Title: Rattus norvegicus Scn3b – Sodium channel regulatory subunit beta-3

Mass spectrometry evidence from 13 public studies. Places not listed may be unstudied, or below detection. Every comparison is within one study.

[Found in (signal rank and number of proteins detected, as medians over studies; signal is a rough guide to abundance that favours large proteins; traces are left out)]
• cultured neuronal cells [#890 of 6300 (1 study)]
• PC12 cells [#1600 of 3600 (1 study)]
• hippocampus [#2600 of 6800 (4 studies, 1500 to 2800)]
• spinal cord [#3300 of 6000 (2 studies, 3000 to 3700)]
• medial amygdala [#2900 of 4500 (1 study)]
• neurointermediate lobe of pituitary [#4400 of 7400 (2 studies, 3700 to 5200)]

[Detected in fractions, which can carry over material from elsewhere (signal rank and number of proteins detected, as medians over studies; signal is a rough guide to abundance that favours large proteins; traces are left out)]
• cultured neuronal cells, culture medium [#250 of 2900 (1 study)]
• PC12 cells, culture medium [#380 of 1600 (2 studies, 190 to 560)]